# Protein content of adult Drosophila melanogaster jump muscle (tergal depressor of the trochanter) (1 to 511 of 2555)

The jump muscle, also called the tergal depressor of the trochanter, was dissected from adult fruit fly thoraces and analysed by TMT-labelled mass spectrometry. It powers the escape jump and has a tubular, synchronous contractile type, unlike the neighbouring fibrillar flight muscles.

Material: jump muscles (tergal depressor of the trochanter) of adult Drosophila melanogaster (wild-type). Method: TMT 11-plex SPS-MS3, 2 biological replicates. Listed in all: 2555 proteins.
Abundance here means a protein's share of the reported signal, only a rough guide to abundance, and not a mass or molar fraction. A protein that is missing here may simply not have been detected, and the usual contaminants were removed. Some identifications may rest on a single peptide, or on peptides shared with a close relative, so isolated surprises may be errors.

• Mhc Myosin heavy chain, isoform T | 11%
• bt Bent, isoform F | 5.1%
• sls Sallimus, isoform P | 3.4%
• Scp1 GH15296p | 2.8%
• Act79B Actin 79B, isoform B | 2.8%
• Act88F-RA RH70883p | 2.3%
• Q6NNE3 RH35841p | 1.9%
• Tm2 Tropomyosin 2, isoform E | 1.9%
• Act5C Actin 5C, isoform E | 1.9%
• Act57B-RA LD47405p | 1.9%
• Tm2-RC FI17819p1 | 1.9%
• up Upheld, isoform P | 1.8%
• up-RG LP21606p | 1.5%
• SERCA Calcium-transporting ATPase | 1.4%
• Ca-P60A-RC Calcium-transporting ATPase | 1.4%
• Prm FI03688p | 1.2%
• Zasp52 Z band alternatively spliced PDZ-motif protein 52, isoform Q | 1.1%
• Mf Mf5 protein | 1.1%
• RyR Ryanodine receptor, isoform F | 1.1%
• l(2)01289 Lethal (2) 01289, isoform F | 1%
• Actn Alpha actinin, isoform G | 1%
• CG4898-RF IP16008p | 0.99%
• Tm1 Uncharacterized protein | 0.93%
• wupA Troponin I | 0.82%
• Argk Arginine kinase, isoform E | 0.67%
• Msp300 Muscle-specific protein 300 kDa, isoform B | 0.67%
• wupA-RB Troponin I | 0.48%
• wupA-RA Troponin I | 0.48%
• zormin Zormin, isoform I | 0.48%
• Dmel\CG1674 CG1674, isoform L | 0.46%
• TpnC41C GEO08241p1 | 0.4%
• CG6544 Uncharacterized protein, isoform H | 0.37%
• CG9297 RE64616p | 0.36%
• tmn RE20510p | 0.34%
• CG32355 Uncharacterized protein, isoform G | 0.27%
• lincRNA.473 Uncharacterized protein, isoform L | 0.27%
• alpha-Spec Alpha spectrin, isoform B | 0.27%
• Hsc70-4 Heat shock protein cognate 4, isoform G | 0.26%
• CG10236-RA Laminin A chain | 0.25%
• CG13774 Uncharacterized protein, isoform B | 0.24%
• Obsc GH20492p | 0.22%
• Dmel\CG5177 Trehalose 6-phosphate phosphatase | 0.21%
• Amph Amphiphysin, isoform B | 0.21%
• beta-Spec Spectrin beta chain | 0.2%
• Sh3beta Sh3beta, isoform D | 0.2%
• Zasp66 Z band alternatively spliced PDZ-motif protein 66, isoform M | 0.19%
• 14-3-3zeta 14-3-3zeta, isoform K | 0.19%
• tmod FI20012p1 | 0.18%
• Hsc70-3 Heat shock 70-kDa protein cognate 3, isoform E | 0.18%
• Hsc70-1-RA AT29089p | 0.17%
• Pglym78 Phosphoglycerate mutase | 0.17%
• porin Porin, isoform D | 0.17%
• CG10724-RB Actin-interacting protein 1 | 0.17%
• Lam Lamin, isoform B | 0.16%
• Dmel\CG11835 Transcription factor BTF3 | 0.16%
• Atpalpha-RA Sodium/potassium-transporting ATPase subunit alpha | 0.16%
• Cyp1 Peptidyl-prolyl cis-trans isomerase | 0.16%
• CG1648-RB FI07350p | 0.15%
• PMCA Calcium-transporting ATPase | 0.15%
• Rtnl1 Reticulon-like protein | 0.15%
• cora Coracle, isoform G | 0.15%
• Hsp83 Heat shock protein 83, isoform B | 0.15%
• LanB2 Laminin B2, isoform B | 0.14%
• sals Sarcomere length short, isoform B | 0.13%
• D6W4L2 Myosin light chain alkali | 0.13%
• Adh Alcohol dehydrogenase | 0.13%
• Yp3-RA FI02182p | 0.13%
• P5CDh1 Multifunctional fusion protein | 0.13%
• Cam-RB AT15141p | 0.13%
• eEF1alpha2 Elongation factor 1-alpha | 0.13%
• Gdh Glutamate dehydrogenase | 0.13%
• His1:CG33807 Histone H1 | 0.12%
• rhea Rhea, isoform B | 0.12%
• Mpcp2 Phosphate carrier protein, mitochondrial | 0.12%
• Vinc Vinculin, isoform B | 0.12%
• Mtpalpha Mitochondrial trifunctional protein alpha subunit, isoform B | 0.12%
• Vha68-1 Vacuolar H[+] ATPase 68kD subunit 1, isoform B | 0.12%
• CG10737 GM13116p | 0.12%
• dlg1 Discs large 1, isoform R | 0.11%
• 10737 Uncharacterized protein, isoform O | 0.11%
• futsch Futsch, isoform F | 0.11%
• anon-WO0153538.36 GM14349p | 0.11%
• slgA Proline dehydrogenase | 0.11%
• dokb RH45712p | 0.11%
• CG9901 Actin-related protein 2 | 0.11%
• jp Junctophilin | 0.11%
• Psa Puromycin-sensitive aminopeptidase | 0.11%
• beta-Spec-RA GH22816p1 | 0.11%
• Ahcy Adenosylhomocysteinase | 0.1%
• Stip1 Stress-induced-phosphoprotein 1 | 0.1%
• CRMP Dihydropyrimidinase mutant supA4 | 0.1%
• Glts Glutamate synthase [NADH] | 0.1%
• Ank Ankyrin, isoform B | 0.096%
• Vha44 Vacuolar H[+] ATPase 44kD subunit, isoform F | 0.094%
• Yp1 Yolk protein 1, isoform B | 0.093%
• Ak1 Adenylate kinase 1 | 0.092%
• BcDNA:GH23906 Uncharacterized protein, isoform T | 0.091%
• Q29QY4 Alcohol dehydrogenase | 0.089%
• Asph Aspartyl beta-hydroxylase, isoform H | 0.088%
• metro Menage a trois, isoform D | 0.088%
• CG1633 CG1633 | 0.086%
• Cyt-c-p Cytochrome c proximal, isoform B | 0.086%
• capt Adenylyl cyclase-associated protein | 0.085%
• Yp2 Yolk protein 2, isoform B | 0.084%
• Uros1 Uroporphyrinogen-III synthase | 0.084%
• CCT8 Chaperonin containing TCP1 subunit 8 | 0.083%
• anon-EST:fe2A9 Uncharacterized protein, isoform A | 0.082%
• Ar1 Aldo-keto reductase 1B | 0.08%
• Idh Isocitrate dehydrogenase | 0.08%
• Bsg Basigin, isoform G | 0.08%
• TER94-RC AT24528p | 0.08%
• regucalcin Regucalcin homologue | 0.079%
• TppII Tripeptidyl-peptidase II, isoform F | 0.077%
• tn GH06739p | 0.077%
• CG7461-RB RH10980p | 0.077%
• CG17323-RA UDP-glucuronosyltransferase | 0.076%
• CG6108 Uncharacterized protein, isoform D | 0.076%
• Q9TWZ1 Protein disulfide-isomerase | 0.076%
• tpi Triosephosphate isomerase | 0.075%
• Dmel\CG5355 Prolyl endopeptidase | 0.075%
• Pfdn2 Prefoldin 2, isoform B | 0.074%
• Vha26 Vacuolar H[+]-ATPase 26kD subunit, isoform C | 0.074%
• ERp60 Protein disulfide-isomerase | 0.074%
• betaTub56D Tubulin beta chain | 0.073%
• Ndg Nidogen | 0.073%
• Lmpt Limpet, isoform J | 0.073%
• Uba1 E1 ubiquitin-activating enzyme | 0.072%
• CG4975-RB SD16468p2 | 0.072%
• coro Coronin | 0.072%
• Calx Sodium/calcium exchanger Calx | 0.072%
• CCT7 T-complex protein 1 subunit eta | 0.071%
• Gs2 Glutamine synthetase | 0.071%
• Sod1 Superoxide dismutase | 0.071%
• CanA-14F Serine/threonine-protein phosphatase | 0.07%
• Vha55 Vacuolar H[+]-ATPase 55kD subunit, isoform C | 0.068%
• Dmel\CG4984 FI18012p1 | 0.068%
• CG9216 Uncharacterized protein, isoform F | 0.068%
• eEF1alpha1 GM14559p | 0.068%
• PHGPx Glutathione peroxidase | 0.068%
• Men-b Malic enzyme | 0.067%
• A0A1B2AL87 GEO04249p1 | 0.067%
• CaMKII Calcium/calmodulin-dependent protein kinase II, isoform E | 0.067%
• C7LA95 FI05817p | 0.066%
• anon-WO0172774.89 Uncharacterized protein, isoform A | 0.066%
• Hsc70-5 Heat shock protein cognate 5, isoform B | 0.066%
• K7WKV0 Tubulin alpha chain | 0.065%
• Alat alanine transaminase | 0.065%
• Dhc64C Dynein heavy chain 64C, isoform G | 0.065%
• Dmel\CG2010 F-box involved in polyQ pathogenesis, isoform A | 0.064%
• BEST:GH12586 IP01061p | 0.064%
• aru Ubiquitin-ribosomal protein eS31 fusion protein | 0.064%
• CG12262 Medium-chain specific acyl-CoA dehydrogenase, mitochondrial | 0.063%
• eEF1gamma Elongation factor 1-gamma | 0.063%
• SkpB GEO01805p1 | 0.062%
• RpL40 Ubiquitin-ribosomal protein eL40 fusion protein | 0.062%
• veli Protein lin-7 homolog | 0.062%
• Dmel\CG14964 Myomesin and myosin binding protein | 0.061%
• 14-3-3epsilon-RD AT09839p | 0.061%
• Gp93 Glycoprotein 93 | 0.06%
• CG6043 Uncharacterized protein, isoform P | 0.06%
• nrm Neuromusculin, isoform A | 0.06%
• Dp1 Dodeca-satellite-binding protein 1, isoform A | 0.059%
• nrv1 FI04125p | 0.059%
• CCT6 Chaperonin containing TCP1 subunit 6 | 0.059%
• Pp2A-29B Protein phosphatase 2A at 29B, isoform C | 0.059%
• Calr Calreticulin | 0.059%
• Dmel\CG13887 Endoplasmic reticulum transmembrane protein | 0.059%
• HIP-R Hsc/Hsp70-interacting protein related, isoform B | 0.058%
• Ca-alpha1D Voltage-dependent L-type calcium channel subunit alpha | 0.058%
• TyrRS Tyrosine--tRNA ligase | 0.058%
• vig LD07162p | 0.058%
• Sap-r BcDNA.GH08312 | 0.058%
• Tctp-RA IP21842p1 | 0.057%
• CAP CAP, isoform Q | 0.057%
• Grx1 Glutaredoxin-2, mitochondrial | 0.057%
• Syp Syncrip, isoform J | 0.057%
• Aats-ala-RB Alanine--tRNA ligase | 0.056%
• Pep Protein on ecdysone puffs, isoform D | 0.056%
• CCT2 Chaperonin containing TCP1 subunit 2 | 0.055%
• Mal-B2 alpha-glucosidase | 0.055%
• CG5355 Prolyl endopeptidase | 0.054%
• A0A1B2AKQ4 GEO10457p1 | 0.054%
• CG44085 RE28238p | 0.054%
• Vha68-2 H(+)-transporting two-sector ATPase | 0.054%
• Ppn-RC GH25513p | 0.054%
• CCT4 T-complex protein 1 subunit delta | 0.054%
• RIC-3 RIC3 acetylcholine receptor chaperone, isoform N | 0.053%
• Q6BCZ0 CG7415 | 0.053%
• Obp99a Odorant-binding protein 99a | 0.052%
• FASN1 Fatty acid synthase 1, isoform A | 0.052%
• aspr Asperous, isoform A | 0.052%
• CG2330-RA RH09294p | 0.052%
• Dmel\CG3609 Trans-1,2-dihydrobenzene-1,2-diol dehydrogenase | 0.051%
• CCT3 T-complex protein 1 subunit gamma | 0.05%
• Sms RE15265p | 0.05%
• Acsl Acyl-CoA synthetase long-chain, isoform C | 0.05%
• CG17041 IP18102p | 0.05%
• Prx5 Peroxiredoxin-5 | 0.049%
• RpL13 60S ribosomal protein L13 | 0.049%
• Dmel\CG4239 GH25683p | 0.049%
• CCT1 Chaperonin containing TCP1 subunit 1, isoform B | 0.049%
• Dmel\CG18135 Uncharacterized protein, isoform C | 0.048%
• babos Babos, isoform A | 0.048%
• AnxB9 Annexin | 0.048%
• Sod2 Superoxide dismutase | 0.048%
• Acaa HL08109p | 0.047%
• EG:25E8.1 EG:25E8.1 protein | 0.047%
• RpL3-RA LP14077p | 0.047%
• dnc Phosphodiesterase | 0.047%
• CG1354-RA Obg-like ATPase 1 | 0.047%
• dHspB8 LD37169p | 0.047%
• lost RH35990p | 0.047%
• LUBEL E3 ubiquitin-protein ligase lubel | 0.047%
• eIF4G1 Eukaryotic translation initiation factor 4G1, isoform B | 0.046%
• BcDNA:GH10614 IP10737p | 0.046%
• RpL23A Ribosomal protein L23a | 0.046%
• yps LD37574p | 0.046%
• Mtpbeta acetyl-CoA C-acyltransferase | 0.045%
• cora-RE Moesin/ezrin/radixin homolog 1 | 0.045%
• FK506-bp2-RA Peptidylprolyl isomerase | 0.045%
• Map205 Microtubule-associated protein 205, isoform B | 0.045%
• Gel Gelsolin, isoform J | 0.045%
• Rpn1 26S proteasome non-ATPase regulatory subunit 2 | 0.045%
• 150697_at Uncharacterized protein, isoform A | 0.044%
• Afg3l2 AFG3 like matrix AAA peptidase subunit 2, isoform A | 0.044%
• RpL7A Ribosomal protein L7A, isoform E | 0.043%
• Gdi Rab GDP dissociation inhibitor | 0.043%
• mEFTu1 Elongation factor Tu | 0.043%
• dl Dorsal, isoform F | 0.042%
• FAMeT Farnesoic acid O-methyl transferase domain-containing protein | 0.042%
• CCT5 T-complex protein 1 subunit epsilon | 0.042%
• eIF-4a-RD Eukaryotic initiation factor 4A | 0.042%
• Ca-Ma2d Ca[2+] channel Muscle-specific alpha2/delta subunit, isoform A | 0.042%
• Dmel\CG3961 Long-chain-fatty-acid--CoA ligase | 0.042%
• betaTub97EF Tubulin beta chain | 0.041%
• zip Zipper, isoform F | 0.041%
• Mtap S-methyl-5'-thioadenosine phosphorylase | 0.041%
• Rpt1 26S proteasome regulatory complex subunit p48B | 0.041%
• tzn hydroxyacylglutathione hydrolase | 0.041%
• poe Purity of essence, isoform B | 0.04%
• CG6767 RH41633p | 0.04%
• Cpr NADPH--cytochrome P450 reductase | 0.04%
• Prosalpha6 Proteasome subunit alpha type | 0.04%
• ALiX ALG-2 interacting protein X | 0.04%
• Hml Hemolectin, isoform B | 0.039%
• VhaSFD V-type proton ATPase subunit H | 0.039%
• HmgZ HMG protein Z, isoform C | 0.039%
• LManII Alpha-mannosidase | 0.039%
• A0A0U3SHB6 Carboxylic ester hydrolase | 0.039%
• BcDNA:RH62365 acylphosphatase | 0.039%
• Dmel\CG3107 Presequence protease, mitochondrial | 0.039%
• shrb Charged multivesicular body protein 4 | 0.039%
• CG17273-RA Adenylosuccinate synthetase | 0.038%
• Prx2540-2 Peroxiredoxin 2540-2 | 0.038%
• HspB8 RE23625p | 0.038%
• Rpt2 Regulatory particle triple-A ATPase 2, isoform B | 0.037%
• Rack1 Receptor of activated protein kinase C 1, isoform C | 0.037%
• hts Hu li tai shao, isoform O | 0.037%
• Opa1 Optic atrophy 1, isoform C | 0.037%
• GlyRS Glycine--tRNA ligase | 0.037%
• Spn42Da Serpin 4 | 0.037%
• Cnx99A AT22968p | 0.037%
• Est-6 Carboxylic ester hydrolase | 0.037%
• Q1RKX0 IP13374p | 0.037%
• Rpn2 26S proteasome non-ATPase regulatory subunit 1 | 0.037%
• Hsc70Cb Hsc70Cb, isoform A | 0.036%
• A0A1B2AIW6 GEO09622p1 | 0.036%
• Pebp1 LP12095p | 0.036%
• RpL7 Ribosomal protein L7, isoform B | 0.035%
• MKP-like Dual specificity protein phosphatase | 0.035%
• ND-24 NADH dehydrogenase (Ubiquinone) 24 kDa subunit, isoform A | 0.035%
• Dmel\CG6180 GH25425p | 0.035%
• ps RNA-binding protein Pasilla | 0.035%
• Pkcdelta Non-specific serine/threonine protein kinase | 0.035%
• Cndp2 Carnosine dipeptidase 2, isoform A | 0.035%
• Dmel\CG10576 Uncharacterized protein, isoform A | 0.034%
• Vha100-2 V-type proton ATPase subunit a | 0.034%
• Aats-glupro-RB FI18146p1 | 0.034%
• RpS8 40S ribosomal protein S8 | 0.034%
• Past1 AT21416p | 0.034%
• Rpt5 26S proteasome regulatory complex subunit p50 | 0.034%
• Ptp36E Protein tyrosine phosphatase 36E, isoform A | 0.034%
• Vps4 vesicle-fusing ATPase | 0.034%
• CG5376-RA FI14705p | 0.034%
• ATPsynCF6 ATP synthase-coupling factor 6, mitochondrial | 0.034%
• Hsp70Ba-RA LP11008p | 0.033%
• Aldh Aldehyde dehydrogenase | 0.033%
• Dmel\CG30382 Proteasome subunit alpha type | 0.033%
• Traf6 TNF-receptor-associated factor 2 | 0.033%
• Ppn-RG MIP27932p | 0.033%
• CG6972 RH25557p | 0.033%
• CG32950 Uncharacterized protein, isoform A | 0.033%
• Chc Clathrin heavy chain | 0.033%
• wal Walrus, isoform A | 0.032%
• L2HGDH L-2-hydroxyglutarate dehydrogenase, mitochondrial | 0.032%
• pch2 LD24646p | 0.032%
• Usp5 Ubiquitin carboxyl-terminal hydrolase | 0.032%
• MAP1A Methionine aminopeptidase | 0.032%
• Pka-R1 Protein kinase, cAMP-dependent, regulatory subunit type 1, isoform X | 0.032%
• Nurf-38-RA FI20112p1 | 0.032%
• Glt Glutactin, isoform D | 0.031%
• unc-45 SD10334p | 0.031%
• Glo1 Glyoxalase 1 | 0.031%
• CG1910 RE05782p | 0.031%
• Dmel\CG8507 LD29322p | 0.031%
• eIF3c Eukaryotic translation initiation factor 3 subunit C | 0.031%
• eIF4H1 Eukaryotic translation initiation factor 4H1, isoform D | 0.031%
• Gs1 Glutamine synthetase | 0.031%
• bol Boule, isoform F | 0.031%
• Dmel\CG8547 Uncharacterized protein, isoform C | 0.031%
• Dmel\CG11050 5'-deoxynucleotidase HDDC2 | 0.031%
• awd Nucleoside diphosphate kinase | 0.031%
• betaTub60D Tubulin beta chain | 0.03%
• Rpt3 26S proteasome regulatory complex subunit p48A | 0.03%
• mys Integrin beta | 0.03%
• CG7834 GH14462p | 0.03%
• Vps60 Vacuolar protein sorting 60, isoform B | 0.03%
• RpL6 Ribosomal protein L6, isoform A | 0.03%
• Dmel\CG5886 GH01188p | 0.03%
• Dmel\CG11474 Sugar phosphate phosphatase | 0.03%
• RpL17 Ribosomal protein L17, isoform E | 0.029%
• nst Phosphoacetylglucosamine mutase | 0.029%
• Mecr Enoyl-[acyl-carrier-protein] reductase, mitochondrial | 0.029%
• Dmel\CG9775 RE74585p | 0.029%
• vib SD01527p | 0.029%
• SkpA GEO01111p1 | 0.029%
• ThrRS Threonyl-tRNA synthetase, isoform B | 0.029%
• RpS18-RB FI09342p | 0.029%
• TFAM Mitochondrial transcription factor A, isoform B | 0.028%
• par-1 Non-specific serine/threonine protein kinase | 0.028%
• Nepl21 Neprilysin-like 21 | 0.028%
• Dmel\CG8993 GEO01508p1 | 0.028%
• Rpt4 Regulatory particle triple-A ATPase 4 | 0.028%
• CG5171-RC Trehalose 6-phosphate phosphatase | 0.028%
• Chchd3 Coiled-coil-helix-coiled-coil-helix domain containing 3 | 0.028%
• RpS6-RB TA01224p | 0.028%
• Ran GTP-binding nuclear protein | 0.028%
• Etf-QO Electron transfer flavoprotein-ubiquinone oxidoreductase, isoform A | 0.028%
• Eip55E Eip55E, isoform A | 0.028%
• CG5618 dipeptidyl-peptidase III | 0.028%
• Rop Ras opposite, isoform B | 0.028%
• CG8209 RE50471p | 0.028%
• cv-d Crossveinless d | 0.028%
• MSBP LD12946p | 0.028%
• Dmel\CG11980 RE51612p | 0.028%
• Txl AT08565p | 0.027%
• Dip-B Dipeptidase B, isoform A | 0.027%
• NUAK Nuak family kinase, isoform E | 0.027%
• fabp SD12036p | 0.027%
• SmydA-1 GH11294p | 0.027%
• Prosbeta2 Proteasome subunit beta | 0.027%
• Unc-115a Uncoordinated 115a, isoform G | 0.027%
• Pp2B-14D Serine/threonine-protein phosphatase | 0.027%
• cPges Cytosolic Prostaglandin E synthase | 0.027%
• AQP Aquaporin | 0.027%
• CalpA Calpain-A, isoform C | 0.027%
• eIF2gamma Eukaryotic translation initiation factor 2 subunit gamma, isoform D | 0.027%
• Phgdh GH03305p | 0.026%
• EG:152A3.3 EG:152A3.3 protein | 0.026%
• Acbp5 Acyl-CoA binding protein 5 | 0.026%
• eIF2alpha Eukaryotic translation initiation factor 2 subunit alpha, isoform B | 0.026%
• yuri AT15149p | 0.026%
• Dmel\CG9512 GH11762p | 0.026%
• JYalpha Sodium/potassium-transporting ATPase subunit alpha | 0.026%
• RhoGDI Rho GDP-dissociation inhibitor 3 | 0.026%
• RpL9 Ribosomal protein L9, isoform C | 0.026%
• ReepB Receptor expression-enhancing protein | 0.026%
• Shmt Serine hydroxymethyltransferase | 0.025%
• Vha68-3 H(+)-transporting two-sector ATPase | 0.025%
• oya Guanylate kinase | 0.025%
• Met75Cb-RA GH08412p | 0.025%
• Ilk Integrin linked kinase, isoform A | 0.025%
• Grx3 LD40224p | 0.025%
• Dmel\CG6409 GH07049p | 0.025%
• ATPCL ATP-citrate synthase | 0.025%
• eIF3m Eukaryotic translation initiation factor 3 subunit M | 0.025%
• Dmel\CG2915 Zinc carboxypeptidase A 1 | 0.024%
• Drp1 Dynamin related protein 1, isoform A | 0.024%
• CNBP CCHC-type zinc finger nucleic acid binding protein | 0.024%
• ATPsyndelta ATP synthase, delta subunit, isoform A | 0.024%
• cl Clot protein | 0.024%
• CanA1 Serine/threonine-protein phosphatase | 0.024%
• Dmel\CG1371 Nodal modulator 3 | 0.024%
• GstT1 Glutathione S transferase T1 | 0.024%
• Klc Kinesin light chain, isoform B | 0.024%
• rin AT27578p | 0.024%
• Spn43Ab FI01422p | 0.024%
• A0A1B3Q3R0 GEO09668p1 | 0.024%
• Uev1A RH13862p | 0.024%
• Dmel\CG14933 GH09228p1 | 0.024%
• cho V-type proton ATPase subunit | 0.024%
• Dmel\CG2082 Uncharacterized protein, isoform C | 0.023%
• eEF1beta Eukaryotic translation elongation factor 1 beta, isoform C | 0.023%
• GstO2 Glutathione S transferase O2, isoform B | 0.023%
• Sgt LD24721p | 0.023%
• Mbs Protein phosphatase 1 regulatory subunit 12B | 0.023%
• CPT2 Carnitine palmitoyltransferase 2 | 0.023%
• Usp2 Ubiquitin specific protease 2, isoform H | 0.023%
• Karybeta3 FI07923p | 0.023%
• cpb F-actin-capping protein subunit beta | 0.023%
• CRAT Carnitine O-Acetyl-Transferase, isoform B | 0.023%
• eIF3b Eukaryotic translation initiation factor 3 subunit B | 0.023%
• Kap-alpha3 Karyopherin alpha 3 | 0.023%
• CG16936-RA MIP15314p | 0.023%
• Pfdn5 Prefoldin 5, isoform B | 0.022%
• Dmel\CG6225 RE14195p | 0.022%
• Ssadh Succinate-semialdehyde dehydrogenase | 0.022%
• Vap33 VAMP-associated protein 33kDa, isoform A | 0.022%
• pzg LD15904p | 0.022%
• for cGMP-dependent protein kinase | 0.022%
• anon-EST:fe2C9 Uncharacterized protein, isoform D | 0.022%
• Mo25 Mo25, isoform B | 0.022%
• Q7M3K1 Tubulin beta-1 chain | 0.022%
• Rbcn-3B CG17766 | 0.022%
• Droj2 DnaJ-like-2, isoform A | 0.022%
• Rpn6 Regulatory particle non-ATPase 6, isoform C | 0.021%
• CG3760-RA FI20107p1 | 0.021%
• Pfdn1 GEO07746p1 | 0.021%
• Rpn3 Regulatory particle non-ATPase 3, isoform B | 0.021%
• Prx3 Thioredoxin-dependent peroxide reductase, mitochondrial | 0.021%
• Dmel\CG17919 GH14494p | 0.021%
• Dmel\CG9281 ATP-binding cassette sub-family F member 2 | 0.021%
• ORF ORF | 0.021%
• Hsdl2 Hydroxysteroid dehydrogenase-like protein 2 | 0.021%
• mbf1 Multiprotein Bridging Factor 1 | 0.021%
• Ubc10 Ubiquitin-conjugating enzyme E2-18 kDa | 0.021%
• NimB2 HL01444p | 0.021%
• ATP6AP2 ATPase H(+)-transporting accessory protein 2 | 0.021%
• Rpn5 GH11341p | 0.021%
• CG9783 Guanylate cyclase | 0.021%
• Usp14 Ubiquitin carboxyl-terminal hydrolase | 0.021%
• pepCG10602 Leukotriene A(4) hydrolase | 0.021%
• SerRS serine--tRNA ligase | 0.021%
• Ubi-p63E D.melanogaster ubiquitin | 0.021%
• Ugt37D1 FI03416p | 0.021%
• alt Aluminum tubes, isoform A | 0.021%
• Got1 AT16867p | 0.02%
• BcDNA:RE33866 ATP synthase F1 subunit epsilon | 0.02%
• Pfdn6 Probable prefoldin subunit 6 | 0.02%
• atl Atlastin, isoform C | 0.02%
• PpD3 protein-serine/threonine phosphatase | 0.02%
• Ca-beta Ca2+-channel-protein-beta-subunit, isoform Q | 0.02%
• CAH7 Carbonic anhydrase | 0.02%
• ens Ensconsin, isoform K | 0.02%
• Or42b Odorant receptor | 0.02%
• BaraA2 Baramicin A2 | 0.02%
• Arc42 Short-chain specific acyl-CoA dehydrogenase, mitochondrial | 0.02%
• CG14546 AT21302p | 0.02%
• msta-RA IP12582p | 0.02%
• Dmel\CG15201 GEO11412p1 | 0.02%
• Dmel\CG11771 LD37516p | 0.02%
• Sap47 Synapse-associated protein 47kD, isoform K | 0.02%
• Prosbeta4 Proteasome subunit beta | 0.02%
• Acer Angiotensin-converting enzyme | 0.02%
• lig Lingerer, isoform L | 0.02%
• Q1EBX5 IP15855p | 0.02%
• grsm GH27579p | 0.019%
• Dmel\CG11267 10 kDa heat shock protein, mitochondrial | 0.019%
• Hrb98DE-RA LD46071p | 0.019%
• ssp7 GEO09608p1 | 0.019%
• OstDelta Dolichyl-diphosphooligosaccharide--protein glycosyltransferase subunit 2 | 0.019%
• Mppa Mitochondrial-processing peptidase subunit alpha | 0.019%
• HINT1 Histidine triad nucleotide binding protein 1, isoform A | 0.019%
• Fkbp59 Peptidylprolyl isomerase | 0.019%
• His2Av Histone H2A | 0.019%
• BcDNA:RE63412 E2 ubiquitin-conjugating enzyme | 0.019%
• CanB2 Calcineurin B2, isoform B | 0.019%
• shi Shibire, isoform L | 0.019%
• Trap1 Heat shock protein 75 kDa, mitochondrial | 0.019%
• Dlic Dynein light intermediate chain, isoform A | 0.019%
• Npc2g RE56164p | 0.019%
• Dmel\CG1236 Glyoxylate reductase/hydroxypyruvate reductase | 0.019%
• Cand1 Cullin-associated and neddylation-dissociated 1, isoform B | 0.019%
• Pld3 GM01519p | 0.019%
• Rpn9 26S proteasome regulatory complex subunit p39A | 0.019%
• B52 B52, isoform O | 0.019%
• stai Stathmin-1 | 0.019%
• Psc MIP14548p | 0.019%
• CtsK2 GH01592p | 0.018%
• Tsp96F Tetraspanin | 0.018%
• Dmel\CG6028 GH23390p | 0.018%
• Aats-lys-RC Lysine--tRNA ligase | 0.018%
• nudC Nuclear migration protein nudC | 0.018%
• RpS29 Small ribosomal subunit protein uS14 | 0.018%
• EndoGI Endonuclease G inhibitor, isoform A | 0.018%
• Dmel\CG14961 Uncharacterized protein | 0.018%
• Fmr1 Fmr1, isoform G | 0.018%
• zda Peptidylprolyl isomerase | 0.018%
• SP96 Peptidase S1 domain-containing protein | 0.018%
• sgg Shaggy, isoform J | 0.018%
• CG9603-RA MIP15419p | 0.018%
• Ciz1 Ciz1 zinc finger protein, isoform A | 0.018%
• Dmel\CG1636 LD42063p | 0.018%
• Eb1 Eb1, isoform E | 0.018%
• Rpn8 Regulatory particle non-ATPase 8, isoform C | 0.018%
• Dhpr Dihydropteridine reductase | 0.018%
• Uch Ubiquitin carboxyl-terminal hydrolase | 0.018%
• Stim-RA HL01465p | 0.018%
• 13506 FI23916p1 | 0.018%
• Pcmt Protein-L-isoaspartate O-methyltransferase | 0.018%
• ERp44 Endoplasmic reticulum protein 44, isoform A | 0.018%
• Dmel\CG1105 LD44267p | 0.018%
• A0A1B3Q3N5 GEO07404p1 | 0.018%
• Mal-A5 alpha-glucosidase | 0.017%
• Dmel\CG8888 GH26015p | 0.017%
• cmb Combover, isoform A | 0.017%
• Dmel\CG4598 Enoyl-CoA delta isomerase 1, mitochondrial | 0.017%
• Got2 Aspartate aminotransferase | 0.017%
• A0A1B2AIV7 GEO11454p1 | 0.017%
• Dmel\CG7322 RH57257p | 0.017%
• Dmel\CG5612 RH40246p | 0.017%

Myofibrillar proteins dominate: myosin heavy chain, the giant sarcomeric proteins Bent and Sallimus, several actins, tropomyosin, paramyosin, troponin I and alpha-actinin. Calcium-handling proteins such as the SERCA pump and the ryanodine receptor are also near the top. This fits the synchronous contraction of tubular muscle.